Title: Proteasome regulatory particle base subunit (RPT6), Candida albicans

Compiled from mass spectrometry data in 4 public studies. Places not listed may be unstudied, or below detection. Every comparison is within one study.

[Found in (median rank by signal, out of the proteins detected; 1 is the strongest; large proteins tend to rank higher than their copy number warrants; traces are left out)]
cultured cells — no. 480 of 3600 (3 studies, 340 to 480)
bone marrow-derived macrophages (Mus musculus with Candida albicans) — no. 1100 of 9300 (1 study)

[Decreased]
Candida albicans SC5314 cells; Spider medium vs YNB minimal medium: 2x (n=4)